PE 38:0

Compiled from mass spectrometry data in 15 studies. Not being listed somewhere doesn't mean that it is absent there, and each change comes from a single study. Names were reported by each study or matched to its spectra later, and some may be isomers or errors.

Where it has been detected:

  liver (Mus musculus) — 3 studies
  blood serum (Mus musculus) — 2 studies
  Huh7 cells (Homo sapiens) — 1 study
  Huh-7 Lok cells (Homo sapiens) — 1 study
  pancreatic cyst fluid (Homo sapiens) — 1 study
  frontal cortex (Homo sapiens) — 1 study
  RAW264.7 cells (Mus musculus) — 1 study
  kidney (Mus musculus) — 1 study
  cortical neurons (Mus musculus) — 1 study
  CH12 cells (Mus musculus) — 1 study
  brain (Mus musculus) — 1 study
  spinal cord (Mus musculus) — 1 study
  distal colon (Rattus norvegicus) — 1 study
  optic chiasm (Xenopus laevis) — 1 study
  optic tectum (Xenopus laevis) — 1 study

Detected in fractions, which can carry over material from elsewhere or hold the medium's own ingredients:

  RAW264.7 cells, dense microsomes (Mus musculus) — 1 study
  RAW264.7 cells, mitochondria (Mus musculus) — 1 study
  RAW264.7 cells, nucleus (Mus musculus) — 1 study
  RAW264.7 cells, plasma membrane (Mus musculus) — 1 study